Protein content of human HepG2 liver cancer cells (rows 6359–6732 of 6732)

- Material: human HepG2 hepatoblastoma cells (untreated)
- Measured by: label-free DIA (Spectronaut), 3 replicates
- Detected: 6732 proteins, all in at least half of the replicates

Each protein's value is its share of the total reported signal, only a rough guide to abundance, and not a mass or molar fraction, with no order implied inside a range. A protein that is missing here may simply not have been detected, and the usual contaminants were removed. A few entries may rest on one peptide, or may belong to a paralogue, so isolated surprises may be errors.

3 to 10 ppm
- ABCB11
- ADAM15
- ADAMTSL4
- ADCK5
- AKR1C4
- ANGEL2
- ANKRD13A
- ANKRD27
- ANKRD40
- APPL2
- ARHGAP45
- ARHGEF11
- ART4
- ARV1
- BCL7B
- BHLHA15
- BLTP3B
- BORCS8
- BUB1B
- C3orf33
- CASKIN2
- CCDC59
- CCDC90B
- CDC20
- CDK13
- CDKN2A/CDKN2B
- CEBPA
- CHM
- CKAP2L
- CLK1
- CLN6
- COBL
- COL7A1
- CRCP
- CTNNAL1
- DEF6
- DGKE
- DLGAP5
- DNA2
- DOCK11
- DROSHA
- DTX2
- DVL1
- DVL2
- ECT2
- EFNA2
- ELL2
- ERCC6L
- ESCO2
- EVPL
- FAM193A
- FAM76B
- FASTKD3
- FBXO11
- FCSK
- FHIP1B
- FHL1
- FOSL2
- FOXO3
- FRAS1
- FUT8
- GBP1
- GNA12
- GNMT
- GPATCH2
- GSTM2
- HAUS2
- HEATR6
- HERC2
- HOMEZ
- HRC
- HYCC1
- IKBKB
- INHBE
- ISG20
- ITIH5
- ITPKC
- JADE1
- JMJD7
- KDM4A
- KMT2B
- LITAF
- LRRC42
- LRRC8D
- LRSAM1
- MAPK13
- MIGA1
- MIOS
- MLF2
- MLLT10
- MNT
- MTMR1
- MTMR14
- MTMR2
- N4BP1
- NCOA2
- NECTIN3
- NFKBIE
- NFX1
- NOS1AP
- NPRL3
- NSD3
- NSMCE2
- NT5C3B
- NTAN1
- OGFOD2
- OPTN
- OTUD7B
- PALM3
- PANX1
- PARP12
- PCGF5
- PCNX3
- PHF1
- PIK3R2
- PKMYT1
- PLSCR3
- PLXNA2
- POP4
- PPP1R18
- PRDM10
- PREPL
- PRMT3
- PRR12
- PTP4A2
- RAB11FIP4
- RAB29
- RAB3IP
- RALBP1
- RAMAC
- RAPH1
- RCCD1
- RIC1
- RICTOR
- RIOK3
- RNF115
- RNF13
- RNF168
- RNF220
- RTN4RL2
- RTTN
- RWDD2B
- S100A14
- SAMD4B
- SDHAF3
- SEC61B
- SEPTIN3
- SERINC5
- SHARPIN
- SHROOM2
- SINHCAF
- SKI
- SKP2
- SLC25A42
- SLC2A13
- SLC4A2
- SLCO2B1
- SMIM12
- SMPDL3A
- SMUG1
- SRR
- SSBP3
- SSH3
- STAT6
- TANGO6
- TARBP1
- TBC1D22B
- TEFM
- TGFB1
- THAP12
- TIGD2
- TINF2
- TNFAIP2
- TP53BP2
- TRAF4
- TSC22D4
- TTC17
- TTF2
- TUBGCP6
- TWNK
- UBE2J1
- UBXN8
- ULK3
- USP30
- UVRAG
- ZCRB1
- ZDHHC6
- ZER1
- ZFAND6
- ZFYVE21
- ZHX1
- ZMYM1
- ZMYM4
- ZNF106
- ZNF280C
- ZNF316
- ZNF48
- ZNF579

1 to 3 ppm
- ABCA2
- AEBP2
- AFAP1
- ANKRD11
- AP5M1
- ARHGAP21
- ARHGAP32
- ARL6IP1
- ATG12
- ATG14
- ATP7A
- BCL7A
- BMI1
- BMP2K
- BNIP2/ATCAY
- BRAP
- C16orf86
- C16orf87
- C2CD2L
- C6orf89
- CCDC186
- CD302
- CD68
- CDC37L1
- CDC42BPA
- CLEC11A
- COL9A3
- CRADD
- CREBBP
- CSGALNACT2
- CTC1
- CTTNBP2NL
- DAPK1
- DCBLD1
- DLG3
- DNAJC21
- DUSP22
- ECHDC2
- EDRF1
- EMSY
- ERN1
- ETFRF1
- F2R
- FAM174A
- FAM83D
- FANCA
- FBXL15
- FBXO33
- FBXO44
- FCHSD1
- FHIP2B
- GDPGP1
- GPAM
- GTF2A2
- HELB
- HEXIM2
- HIVEP1
- HOMER3
- IFT20
- IFT74
- INPP5K
- IVNS1ABP
- JMJD1C
- JMY
- KANSL1
- KBTBD7
- KLB
- KLF5
- KREMEN1
- KXD1
- LCAT
- LEPROTL1
- LIAS
- LPIN3
- LRRC20
- LTBP3
- MAN2B2
- MCF2L
- MEIS1/MEIS2
- MICAL1
- MTFMT
- MTMR9
- MTRR
- NAT1
- NCOA4
- NFIA
- NGFR
- NOTCH2
- NRBP2
- ORC6
- PACS2
- PCOLCE
- PDP2
- PDRG1
- PHF12
- PHKA1
- PIK3CA
- PKN3
- PLEK
- PLEKHA4
- POLR3G
- PPP3CC
- PRPF18
- PRR15
- PTAR1
- R3HDM4
- RBMX
- RFX3
- RPL36AL
- RUSC1
- S100A6
- SDSL
- SGK3
- SHPRH
- SLC26A11
- SNAPC3
- SNX14
- STARD13
- SYDE1
- SYTL1
- TAX1BP1
- TMBIM6
- TMEM198
- TMEM260
- TNFRSF21
- TNRC6B
- TPCN1
- TTPA
- TUBB2B
- TUSC2
- UEVLD
- USP32
- UTP11
- VANGL1
- VPS13B
- VSIR
- WHR1
- YBEY
- ZAP70
- ZBTB2
- ZC3H8
- ZCCHC7
- ZNF185
- ZNF330
- ZNF511
- ZNF512B
- ZNHIT6
- ZYG11B

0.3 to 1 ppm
- AP5Z1
- CDT1
- CNK3/IPCEF1/CNKSR3
- COL17A1
- CUL9
- DGCR6L
- DPM3
- FUT11
- GPR157
- ITGB8
- KLF16
- PLEKHG3
- POM121
- SARAF
- SLC39A7
- TBC1D2B
- TMCO4
- TMEM39B
- TMEM41B
- TNIP1
- URGCP
- USP33

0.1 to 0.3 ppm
- DOP1A
- MAP7
- MT-CO3
- RPL34
- UCK1

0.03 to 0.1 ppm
- SUMO1